Proteome of Desulfovibrio vulgaris Hildenborough grown alone [1-262 of 2098]

Desulfovibrio vulgaris Hildenborough is an anaerobic sulfate-reducing bacterium that can also live by fermentation, handing hydrogen or formate to a methanogenic partner. Here it was grown alone at 37 °C as the monoculture reference for syntrophic cocultures with Methanococcus maripaludis. Stationary-phase cells were lysed by sonication and digested as whole lysates.

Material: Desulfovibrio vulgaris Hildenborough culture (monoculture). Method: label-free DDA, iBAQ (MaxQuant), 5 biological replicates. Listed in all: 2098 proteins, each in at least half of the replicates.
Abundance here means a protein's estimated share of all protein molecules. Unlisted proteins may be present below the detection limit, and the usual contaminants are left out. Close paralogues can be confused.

* DVU_2405, Alcohol dehydrogenase, iron-containing; 3%
* DVU_2105, Uncharacterized protein; 2.7%
* aprA, Adenylyl-sulphate reductase, alpha subunit; 1.9%
* groES, Co-chaperonin GroES; 1.7%
* DVU_2108, MTH1175-like domain family protein; 1.7%
* DVU_1422, OmpA family protein; 1.6%
* groEL, Chaperonin GroEL; 1.6%
* hup-2, DNA-binding protein HU; 1.3%
* dsvB, Sulfite reductase, dissimilatory-type subunit beta; 1.1%
* DVU_2215, RNA-binding protein; 1.1%
* sat, Sulfate adenylyltransferase; 1%
* DVU_2109, Iron-sulfur cluster carrier protein; 0.98%
* dsvD, Protein DsvD; 0.96%
* DVU_0024, Transcriptional regulator; 0.93%
* ppaC, Pyrophosphate phospho-hydrolase; 0.89%
* tuf, Elongation factor Tu; 0.85%
* adk, Adenylate kinase; 0.83%
* rpmD, Large ribosomal subunit protein uL30; 0.83%
* pal, Peptidoglycan-associated protein; 0.79%
* hup-3, DNA-binding protein HU; 0.75%
* atpA, ATP synthase subunit alpha; 0.74%
* rbr, Rubrerythrin; 0.64%
* rpsG, Small ribosomal subunit protein uS7; 0.64%
* DVU_0851, Uncharacterized protein; 0.63%
* dsvC, Sulfite reductase, dissimilatory-type subunit gamma; 0.63%
* aor, Aldehyde:ferredoxin oxidoreductase, tungsten-containing; 0.6%
* AAS95279.1, conserved hypothetical protein from Desulfovibrio vulgaris; 0.6%
* rpsD, Small ribosomal subunit protein uS4; 0.58%
* rplT, Large ribosomal subunit protein bL20; 0.57%
* DVU_0169, Oligopeptide/dipeptide ABC transporter, periplasmic oligopeptide/dipeptide-binding protein; 0.56%
* trx, Thioredoxin; 0.55%
* rpsO, Small ribosomal subunit protein uS15; 0.54%
* rpsQ, Small ribosomal subunit protein uS17; 0.53%
* DVU_1375, DUF465 domain-containing protein; 0.53%
* rpsP, Small ribosomal subunit protein bS16; 0.51%
* rplV, Large ribosomal subunit protein uL22; 0.5%
* DVU_1651, LapA_dom domain-containing protein; 0.5%
* DVU_2103, Iron-sulfur cluster-binding/ATPase domain protein; 0.49%
* hysA, Periplasmic; 0.48%
* rpsE, Small ribosomal subunit protein uS5; 0.48%
* atpD, ATP synthase subunit beta; 0.46%
* DVU_0712, Amino acid ABC transporter, periplasmic-binding protein; 0.46%
* rpsI, Small ribosomal subunit protein uS9; 0.45%
* upp, Uracil phosphoribosyltransferase; 0.44%
* DVU_2297, Glycine/betaine/L-proline ABC transporter, periplasmic-binding protein; 0.44%
* acpP, Acyl carrier protein; 0.44%
* rpsR, Small ribosomal subunit protein bS18; 0.43%
* rpsL, Small ribosomal subunit protein uS12; 0.43%
* rpmC, Large ribosomal subunit protein uL29; 0.43%
* DVU_2247, Alkyl hydroperoxide reductase C; 0.43%
* rplS, Large ribosomal subunit protein bL19; 0.42%
* rplB, Large ribosomal subunit protein uL2; 0.41%
* dsvA, Sulfite reductase, dissimilatory-type subunit alpha; 0.4%
* DVU_2100, Universal stress protein family; 0.39%
* poR, Pyruvate:ferredoxin oxidoreductase; 0.38%
* rpmI, Large ribosomal subunit protein bL35; 0.38%
* DVU_2104, Iron-sulfur cluster-binding/ATPase domain protein; 0.38%
* rpsJ, Small ribosomal subunit protein uS10; 0.38%
* rplY, Large ribosomal subunit protein bL25; 0.37%
* rplW, Large ribosomal subunit protein uL23; 0.37%
* dnaK, Chaperone protein DnaK; 0.36%
* DVU_2442, Heat shock protein, Hsp20 family; 0.35%
* DVU_0797, Outer membrane porin; 0.35%
* eno, Enolase; 0.35%
* ilvC, Ketol-acid reductoisomerase (NADP(+)); 0.35%
* rpsZ, Small ribosomal subunit protein uS14; 0.34%
* rplD, Large ribosomal subunit protein uL4; 0.34%
* ngr, Nigerythrin; 0.33%
* DVU_1013, Type I secretion outer membrane protein, TolC family; 0.33%
* yajC, Sec translocon accessory complex subunit YajC; 0.33%
* glyA, Serine hydroxymethyltransferase; 0.33%
* rpsM, Small ribosomal subunit protein uS13; 0.33%
* DVU_3199, Nucleoid-associated protein DVU_3199; 0.33%
* hup-1, Integration host factor subunit alpha; 0.32%
* DVU_3080, Transcriptional regulator, putative; 0.32%
* rpsB, Small ribosomal subunit protein uS2; 0.32%
* DVU_0752, Amino acid ABC transporter, amino acid-binding protein; 0.31%
* DVU_3384, Zinc resistance-associated protein homolog; 0.3%
* hup-4, DNA-binding protein HU; 0.3%
* rpsA, 30S ribosomal protein S1; 0.3%
* rplP, Large ribosomal subunit protein uL16; 0.29%
* DVU_0547, High-affinity branched chain amino acid ABC transporter, periplasmic branched chain amino acid-binding protein; 0.29%
* leuC, 3-isopropylmalate dehydratase large subunit; 0.29%
* rplU, Large ribosomal subunit protein bL21; 0.29%
* DVU_1030, Universal stress protein; 0.29%
* rplQ, Large ribosomal subunit protein bL17; 0.28%
* glnH, Glutamine ABC transporter, periplasmic glutamine-binding protein; 0.28%
* rplI, Large ribosomal subunit protein bL9; 0.27%
* rplA, Large ribosomal subunit protein uL1; 0.27%
* DVU_0838, UPF0109 protein DVU_0838; 0.27%
* rpsF, Small ribosomal subunit protein bS6; 0.27%
* DVU_0241, MTH1175-like domain family protein; 0.26%
* rpsC, Small ribosomal subunit protein uS3; 0.26%
* cheW-2, Chemotaxis protein CheW; 0.26%
* DVU_2444, Flagellin; 0.25%
* DVU_0386, Amino acid ABC transporter, periplasmic amino acid-binding protein; 0.25%
* DVU_3212, Pyridine nucleotide-disulfide oxidoreductase; 0.25%
* DVU_2441, Heat shock protein, Hsp20 family; 0.25%
* DVU_0849, Heterodisulfide reductase, iron-sulfur-binding subunit, putative; 0.24%
* DVU_1612, ACT domain protein; 0.24%
* DVU_1537, Lipoprotein, putative; 0.24%
* DVU_0848, Heterodisulfide reductase, putative; 0.24%
* roO, Rubredoxin-oxygen oxidoreductase; 0.24%
* rplM, Large ribosomal subunit protein uL13; 0.24%
* atpF, ATP synthase subunit b; 0.23%
* leuD, 3-isopropylmalate dehydratase small subunit; 0.23%
* rpsH, Small ribosomal subunit protein uS8; 0.23%
* DVU_2370, Outer membrane protein OmpH, putative; 0.22%
* tig, Trigger factor; 0.22%
* rpsK, Small ribosomal subunit protein uS11; 0.22%
* rpsU, Small ribosomal subunit protein bS21; 0.22%
* DVU_0966, Amino acid ABC transporter, periplasmic amino acid-binding protein; 0.22%
* frr, Ribosome-recycling factor; 0.21%
* leuB, 3-isopropylmalate dehydrogenase; 0.21%
* rplL, Large ribosomal subunit protein bL12; 0.21%
* DVU_2680, Flavodoxin; 0.21%
* DVU_0799, Porin; 0.2%
* rplR, Large ribosomal subunit protein uL18; 0.2%
* DVU_0780, ATP synthase F0, B subunit, putative; 0.2%
* leuA, 2-isopropylmalate synthase; 0.2%
* tsf, Elongation factor Ts; 0.2%
* rpoA, DNA-directed RNA polymerase subunit alpha; 0.2%
* yfiA, Ribosome hibernation promoting factor; 0.19%
* rpsT, Small ribosomal subunit protein bS20; 0.19%
* DVU_2398, Rubrerythrin domain-containing protein; 0.19%
* rplF, Large ribosomal subunit protein uL6; 0.19%
* metK, S-adenosylmethionine synthase; 0.18%
* aprB, Adenylylsulphate reductase, beta subunit; 0.18%
* qrcB, Menaquinone reductase, molybdopterin-binding-like subunit; 0.18%
* dfx, Desulfoferrodoxin; 0.18%
* DVU_3162, ABC transporter, periplasmic substrate-binding protein; 0.18%
* hcp, Hydroxylamine reductase; 0.18%
* efp, Elongation factor P; 0.18%
* rplE, Large ribosomal subunit protein uL5; 0.17%
* DVU_2318, Rubrerythrin, putative; 0.17%
* DVU_0261, Universal stress protein family; 0.17%
* glpK, Glycerol kinase; 0.17%
* cyf, Cytochrome c-553; 0.17%
* rplO, Large ribosomal subunit protein uL15; 0.17%
* bfr, Bacterioferritin; 0.16%
* rpmB, Large ribosomal subunit protein bL28; 0.16%
* cydA, Cytochrome d ubiquinol oxidase, subunit I; 0.16%
* nrfA, Cytochrome c nitrite reductase subunit NrfA; 0.16%
* tpX, Thiol peroxidase; 0.16%
* rplJ, Large ribosomal subunit protein uL10; 0.15%
* DVU_2342, Amino acid ABC transporter, periplasmic amino acid-binding protein; 0.15%
* rpmA, Large ribosomal subunit protein bL27; 0.15%
* guaB, Inosine-5-monophosphate dehydrogenase; 0.15%
* DVU_2572, Ferrous iron transport protein A, putative; 0.15%
* DVU_1238, Amino acid ABC transporter, periplasmic amino acid-binding protein; 0.14%
* ppiB-2, Peptidyl-prolyl cis-trans isomerase; 0.14%
* cpoB, Cell division coordinator CpoB; 0.14%
* DVU_1382, HesB family selenoprotein; 0.14%
* DVU_1833, Phosphoenolpyruvate synthase; 0.14%
* DVU_1597, Sulfite reductase, assimilatory-type; 0.14%
* fusA, Elongation factor G; 0.14%
* glpX, Fructose-1,6-bisphosphatase; 0.14%
* DVU_1864, DNA-binding protein HU, beta subunit, putative; 0.14%
* htpG, Chaperone protein HtpG; 0.14%
* pnp, Polyribonucleotide nucleotidyltransferase; 0.14%
* DVUA0126, Tir chaperone family protein; 0.14%
* atpG, ATP synthase gamma chain; 0.14%
* rplN, Large ribosomal subunit protein uL14; 0.14%
* DVU_1343, Cation ABC transporter, periplasmc-binding protein; 0.14%
* DVU_0278, Glyoxalase family protein; 0.13%
* hysB, Cytochrome-c3 hydrogenase; 0.13%
* DVU_0761, Lipoprotein, putative; 0.13%
* cheY-1, Chemotaxis protein CheY; 0.13%
* DVU_3084, Transcriptional regulator, putative; 0.13%
* DVU_0566, GAF domain protein; 0.13%
* DVU_1937, Phosphonate ABC transporter, periplasmic phosphonate-binding protein, putative; 0.13%
* DVU_0682, DNA-binding protein, putative; 0.13%
* DVU_2784, Dehydrogenase, FMN-dependent family; 0.13%
* dapL, LL-diaminopimelate aminotransferase; 0.12%
* hemL, Glutamate-1-semialdehyde 2,1-aminomutase; 0.12%
* DVU_0264, Ferredoxin, 4Fe-4S, putative; 0.12%
* DVU_2299, Glycine/betaine/L-proline ABC transporter, ATP binding protein; 0.12%
* DVU_1287, Reductase, iron-sulfur binding subunit, putative; 0.12%
* DVU_1468, Periplasmic serine endoprotease DegP-like; 0.12%
* argG, Argininosuccinate synthase; 0.12%
* ribH, 6,7-dimethyl-8-ribityllumazine synthase; 0.12%
* cheY-2, Chemotaxis protein CheY; 0.12%
* DVU_2427, Uncharacterized protein; 0.12%
* fabF, 3-oxoacyl-[acyl-carrier-protein] synthase 2; 0.11%
* DVU_1067, Membrane protein, Bmp family; 0.11%
* rplC, Large ribosomal subunit protein uL3; 0.11%
* ssb, Single-stranded DNA-binding protein; 0.11%
* atpH, ATP synthase subunit delta; 0.11%
* DVU_0133, Uncharacterized protein; 0.11%
* asd, Aspartate-semialdehyde dehydrogenase; 0.11%
* purA, Adenylosuccinate synthetase; 0.11%
* rpoC, DNA-directed RNA polymerase subunit beta'; 0.11%
* DVU_1455, zf-RING_7 domain-containing protein; 0.11%
* DVU_0266, Uncharacterized protein; 0.1%
* DVU_2201, Alcohol dehydrogenase, iron-containing; 0.1%
* qrcC, Menaquinone reductase, iron-sulfur cluster-binding subunit; 0.1%
* ahcY, Adenosylhomocysteinase; 0.1%
* DVU_2966, Response regulator; 0.1%
* DVU_2973, Integration host factor, beta subunit; 0.1%
* DVU_0881, Elongation factor G; 0.099%
* rpoB, DNA-directed RNA polymerase subunit beta; 0.099%
* putA, Bifunctional protein PutA; 0.099%
* DVUA0108, Uncharacterized protein; 0.098%
* DVU_0850, Heterodisulfide reductase, transmembrane subunit, putative; 0.097%
* DVU_1690, Transcriptional regulator, TetR family; 0.097%
* DVU_0979, DAK1 domain protein; 0.097%
* purE, N5-carboxyaminoimidazole ribonucleotide mutase; 0.096%
* DVU_3347, Pyruvate ferredoxin/flavodoxin oxidoreductase family protein; 0.095%
* rpsS, Small ribosomal subunit protein uS19; 0.094%
* DVU_1243, Toluene tolerance family protein; 0.094%
* fabI, Enoyl-[acyl-carrier-protein] reductase; 0.094%
* pta, Phosphate acetyltransferase; 0.092%
* dnaN, Beta sliding clamp; 0.092%
* greA, Transcription elongation factor GreA; 0.09%
* rplK, Large ribosomal subunit protein uL11; 0.09%
* glcD, Glycolate oxidase, subunit GlcD; 0.09%
* gap-1, Glyceraldehyde-3-phosphate dehydrogenase; 0.089%
* DVU_3033, Iron-sulfur cluster-binding protein; 0.088%
* prsA, Ribose-phosphate pyrophosphokinase; 0.088%
* DVU_0671, Glu_synthase domain-containing protein; 0.087%
* fabG, 3-oxoacyl-[acyl-carrier-protein] reductase; 0.087%
* gap-2, Glyceraldehyde-3-phosphate dehydrogenase; 0.087%
* DVU_2250, AMP-binding protein; 0.086%
* DVU_3282, ADP-ribosylglycohydrolase family protein; 0.085%
* DVU_2428, Lipoprotein, putative; 0.085%
* DVU_1791, GatB/Yqey family protein; 0.084%
* DVU_2364, Aminotransferase, classes I and II; 0.083%
* DVU_2774, CBS domain protein/ACT domain protein; 0.083%
* hdrC, Heterodisulfide reductase, C subunit; 0.083%
* ackA, Acetate kinase; 0.082%
* DVU_2652, Uncharacterized protein; 0.082%
* ppiC, Peptidyl-prolyl cis-trans isomerase C; 0.082%
* DVU_1257, RNA-binding protein; 0.082%
* DVU_0259, DNA-binding response regulator; 0.081%
* DVU_0891, Aminotransferase; 0.081%
* DVU_0893, Universal stress protein family; 0.08%
* DVU_1457, Thioredoxin reductase, putative; 0.08%
* fabH, Beta-ketoacyl-[acyl-carrier-protein] synthase III; 0.079%
* DVU_0341, 3-deoxy-D-manno-octulosonate cytidylyltransferase; 0.077%
* nusA, Transcription termination/antitermination protein NusA; 0.076%
* DVU_0995, ThiJ/PfpI family protein; 0.076%
* cheY-3, Chemotaxis protein CheY; 0.076%
* thiC, Thiamine biosynthesis protein ThiC; 0.076%
* DVU_0591, Methyl-accepting chemotaxis protein; 0.076%
* feoB, Ferrous iron transport protein B; 0.075%
* dapA, 4-hydroxy-tetrahydrodipicolinate synthase; 0.075%
* azoR, FMN-dependent NADH:quinone oxidoreductase; 0.074%
* infB, Translation initiation factor IF-2; 0.074%
* rplX, Large ribosomal subunit protein uL24; 0.074%
* clpB, Chaperone protein ClpB; 0.074%
* DVU_0883, Glutaredoxin, putative; 0.073%
* DVU_0664, Cysteine desulfurase; 0.073%
* DVU_0773, Uncharacterized protein; 0.073%
* DVU_1469, Ribosomal protein S1, putative; 0.072%
* rho, Transcription termination factor Rho; 0.072%
* galU, UTP--glucose-1-phosphate uridylyltransferase; 0.071%
* DVU_3349, Pyruvate flavodoxin/ferredoxin oxidoreductase, thiamine diP-binding domain protein; 0.07%
* ilvD, Dihydroxy-acid dehydratase; 0.07%
* DVU_1913, Aspartokinase; 0.069%
* DVU_1458, Chemotaxis protein CheZ; 0.069%
* DVUA0074, Sulfotransferase family protein; 0.068%
* DVU_0274, Uncharacterized protein; 0.068%

An iron-containing alcohol dehydrogenase tops the list. Enzymes of dissimilatory sulfate reduction are also prominent: adenylyl-sulfate reductase alpha, sulfate adenylyltransferase and the sulfite reductase subunits DsvB, DsvC and DsvD. The chaperonins GroEL and GroES, HU DNA-binding proteins and ribosomal proteins are also high.